LOXL1 (Lysyl oxidase homolog), Sus scrofa [F1SIC9]

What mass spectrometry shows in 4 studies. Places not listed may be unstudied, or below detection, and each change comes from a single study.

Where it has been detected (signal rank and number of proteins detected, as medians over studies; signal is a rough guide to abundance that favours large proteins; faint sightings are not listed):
- artery | #300 of 2100 (1 study)
- anterior pituitary cells | #3300 of 6400 (1 study)
- lung | #3000 of 4600 (1 study)

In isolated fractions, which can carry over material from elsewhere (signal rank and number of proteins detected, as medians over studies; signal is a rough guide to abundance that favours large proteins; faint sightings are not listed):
- breast, decellularized extracellular matrix | #84 of 1300 (1 study)
- artery, decellularized extracellular matrix | #120 of 2400 (1 study)

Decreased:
- decellularized stomach extracellular matrix from pigs | adult pig vs piglet source tissue | 4x (n=3)